Title: bccip Protein BCCIP homolog in Danio rerio [Q5BJJ7]

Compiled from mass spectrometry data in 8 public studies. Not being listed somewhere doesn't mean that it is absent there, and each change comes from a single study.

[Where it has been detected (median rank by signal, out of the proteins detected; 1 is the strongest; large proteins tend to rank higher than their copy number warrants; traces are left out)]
• liver: rank 700 of 5200 (1 study)
• retina: rank 820 of 1300 (1 study)
• PAC2 cells: rank 1900 of 6400 (1 study)
• endothelial cells: rank 1200 of 2000 (1 study)
• larval trunk: rank 2400 of 5700 (1 study)
• embryo: rank 3000 of 5700 (2 studies, 2000 to 4000)
• ventricle: rank 3200 of 5000 (1 study)
• atrium: rank 3300 of 5300 (1 study)

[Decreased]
• day 28 (late stationary phase) vs day 4 (early exponential phase) [zebrafish PAC2 embryonic cell line cultured cells]: 1.9× (n=3)